## impk-1 – Kinase in Caenorhabditis elegans

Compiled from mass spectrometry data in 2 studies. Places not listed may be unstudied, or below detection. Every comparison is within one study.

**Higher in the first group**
• UV-B (60 mJ/cm2, 6 h) vs mock treatment, in whole L1 larvae of Caenorhabditis elegans (wild type N2): 2× (n=5)
• UV-B (60 mJ/cm2, 6 h) vs mock treatment, in whole L1 larvae of Caenorhabditis elegans lin-52(n771) mutants: 1.7× (n=5)
• day 15 vs day 1 of adulthood, wild type, in whole adult C. elegans worms: 4.5× (n=4)